# Y106G6E.4 Probable 5-formyltetrahydrofolate cyclo-ligase, Caenorhabditis elegans

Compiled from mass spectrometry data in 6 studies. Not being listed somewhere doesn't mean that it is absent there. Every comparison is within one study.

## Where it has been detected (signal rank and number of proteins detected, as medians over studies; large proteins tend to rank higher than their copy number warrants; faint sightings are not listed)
whole organism  rank 2900 of 5200 (2 studies, 2500 to 3200)
whole body  rank 3300 of 5800 (2 studies, 2700 to 4000)
L4 larva  rank 3400 of 6000 (1 study)
whole animal  rank 3900 of 6000 (1 study)

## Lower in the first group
200 µg/mL silica nanoparticles vs water mock control [whole 4-day-old adult Caenorhabditis elegans EG1285 unc-47p::GFP GABAergic reporter worms]: 2.1-fold (n=6)